## LIN7C – Protein lin-7 homolog in Canis lupus

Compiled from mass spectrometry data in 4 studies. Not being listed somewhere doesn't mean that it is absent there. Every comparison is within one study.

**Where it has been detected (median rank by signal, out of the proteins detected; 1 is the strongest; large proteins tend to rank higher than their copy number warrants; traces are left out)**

• mammary tumor | no. 900 of 2000 (1 study)
• endothelial colony-forming cells | no. 3700 of 7200 (1 study)

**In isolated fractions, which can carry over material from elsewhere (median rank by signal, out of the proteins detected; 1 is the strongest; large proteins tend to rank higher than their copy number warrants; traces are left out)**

• dog uterine stromal cells, extracellular vesicles | no. 560 of 2200 (1 study)

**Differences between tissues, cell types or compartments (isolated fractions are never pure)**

• pooled cerebrospinal fluid from dogs | SEC fraction 3 (EV-enriched) vs intact CSF | quantified only in SEC fraction 3 (n=3)
• pooled cerebrospinal fluid from dogs | SEC fraction 3 vs SEC fraction 5 | quantified only in SEC fraction 3 (n=3)